# Bos taurus NUP155, Nuclear pore complex protein Nup155

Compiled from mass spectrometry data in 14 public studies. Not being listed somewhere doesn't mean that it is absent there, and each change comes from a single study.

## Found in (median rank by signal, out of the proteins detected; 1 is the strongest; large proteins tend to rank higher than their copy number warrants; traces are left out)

MDBK cells | rank 850 of 3100 (1 study)
MDBK cells (Bos taurus with Caprine alphaherpesvirus 1) | rank 860 of 3100 (1 study)
blastocyst | rank 890 of 2200 (2 studies, 840 to 940)
arcuate nucleus | rank 1300 of 4300 (1 study)
sperm | rank 870 of 1700 (3 studies, 790 to 980)
rumen epithelium | rank 1200 of 3000 (1 study)
kidney | rank 1600 of 5200 (1 study)
anterior pituitary | rank 1400 of 3800 (1 study)
8-12 cell embryo | rank 1000 of 1600 (1 study)
granulosa cells | rank 1800 of 4100 (1 study)
cumulus cells | rank 1400 of 2100 (1 study)
testis | rank 2300 of 4400 (1 study)
myoblasts | rank 2500 of 4800 (1 study)